== PRAF2 (PRA1 family protein), Macaca mulatta ==

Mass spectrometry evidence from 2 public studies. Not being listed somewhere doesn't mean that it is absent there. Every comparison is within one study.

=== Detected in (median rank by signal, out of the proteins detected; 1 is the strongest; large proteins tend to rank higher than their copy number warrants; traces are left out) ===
* adrenal gland  #440 of 7100 (1 study)
* hippocampus  #490 of 5800 (1 study)
* frontal pole  #570 of 6000 (1 study)
* hypothalamus  #600 of 6100 (1 study)
* superior temporal gyrus  #670 of 6000 (1 study)
* aortic arch  #700 of 4800 (1 study)
* supramarginal gyrus  #880 of 6200 (1 study)
* cecum  #920 of 6500 (1 study)
* pituitary gland  #1100 of 7200 (1 study)
* fallopian tube  #1000 of 6400 (1 study)
* stomach  #1100 of 6600 (1 study)
* femoral vein  #810 of 3300 (1 study)
* ileocecum  #1000 of 5300 (1 study)
* ovary  #950 of 4400 (1 study)
* lung  #1200 of 6200 (1 study)
* thymus  #1200 of 6800 (1 study)
* spleen  #1200 of 6400 (1 study)
* thyroid gland  #1200 of 5000 (1 study)
* kidney  #1400 of 5900 (1 study)
* pancreas  #1400 of 5300 (1 study)
* femoral artery  #1100 of 3500 (1 study)
* uterus  #1500 of 4800 (1 study)
* entorhinal cortex  #770 of 1300 (1 study)
* duodenum  #1800 of 5900 (1 study)
* skin of back  #2200 of 5300 (1 study)
* carotid artery  #2200 of 4500 (1 study)
* liver  #2400 of 4900 (1 study)
* facial skin  #2100 of 3400 (1 study)